== High-fat versus low-fat diet in the mouse liver crude membrane fraction, S-Trap preparation ==

Male C57BL/6J mice received a low-fat diet or a lard-based high-fat diet that causes obesity and hepatic steatosis. Crude liver membranes were solubilized in SDS and digested using S-Trap columns. Diets were compared by label-free mass spectrometry.

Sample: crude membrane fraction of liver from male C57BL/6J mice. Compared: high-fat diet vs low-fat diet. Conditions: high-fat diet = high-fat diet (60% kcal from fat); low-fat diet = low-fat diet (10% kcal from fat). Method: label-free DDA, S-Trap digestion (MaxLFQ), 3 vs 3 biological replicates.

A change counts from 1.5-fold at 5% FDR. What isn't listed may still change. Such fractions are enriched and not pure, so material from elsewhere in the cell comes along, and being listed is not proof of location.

Of 3166 proteins compared, 1 was higher and none lower in “high-fat diet” than in “low-fat diet”.

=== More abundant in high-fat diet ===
• Cyp2b9 – Cytochrome P450 2B9 — 2.1x, 3/3 agree

The cytochrome P450 Cyp2b9 was higher on the high-fat diet (2.1-fold). Cyp2b enzymes are a recognized hepatic response to high-fat feeding in mice.